== PDZ and LIM domain 4 (pdlim4) in Danio rerio ==

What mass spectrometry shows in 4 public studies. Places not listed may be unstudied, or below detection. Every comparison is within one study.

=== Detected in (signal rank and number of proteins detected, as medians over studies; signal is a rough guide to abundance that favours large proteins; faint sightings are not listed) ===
- PAC2 cells [#1200 of 6400 (1 study)]
- ventricle [#1600 of 5000 (1 study)]
- larval trunk [#3100 of 5700 (1 study)]
- embryo [#4600 of 7700 (1 study)]

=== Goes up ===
- day 14 (stationary phase) vs day 8 (exponential phase) [zebrafish PAC2 embryonic cell line cultured cells]: 1.6x (n=4)
- day 28 (late stationary phase) vs day 4 (early exponential phase) [zebrafish PAC2 embryonic cell line cultured cells]: 1.6x (n=3)